**TG 18:0_42:6**

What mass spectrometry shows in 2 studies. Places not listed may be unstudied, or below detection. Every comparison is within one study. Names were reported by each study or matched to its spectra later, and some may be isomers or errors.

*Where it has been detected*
liver tumor (Mus musculus)  1 study

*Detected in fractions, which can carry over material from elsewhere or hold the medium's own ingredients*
SH-SY5Y cells, endolysosomes (Homo sapiens)  1 study

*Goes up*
liver of adult male C57BL/6N mice | high fat diet vs control diet, both PBS injected | 9.8x (n=4)
hepatocellular carcinoma tumor tissue of adult male C57BL/6N mice vs liver of adult male C57BL/6N mice | tumor vs adjacent liver, high fat diet with diethylnitrosamine | 7.7x (n=4)